# Rattus norvegicus Slc39a4 – Zinc transporter ZIP4

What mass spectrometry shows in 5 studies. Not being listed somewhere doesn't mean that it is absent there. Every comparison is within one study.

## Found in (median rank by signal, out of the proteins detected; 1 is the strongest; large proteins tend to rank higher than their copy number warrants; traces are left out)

* bronchoalveolar lavage fluid [#160 of 470 (1 study)]
* lung [#1700 of 5100 (3 studies, 1400 to 2000)]

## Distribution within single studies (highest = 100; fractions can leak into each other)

* lung 100, testis 6

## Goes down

* bronchopulmonary dysplasia model with vehicle vs sham, in lungs of neonatal rats: quantified only in Sham (n=6)

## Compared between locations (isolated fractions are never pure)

* kidney vs lung, in Rattus norvegicus: quantified only in lung (n=8, technical repeats)
* lung vs kidney, in Rattus norvegicus: quantified only in lung (n=4)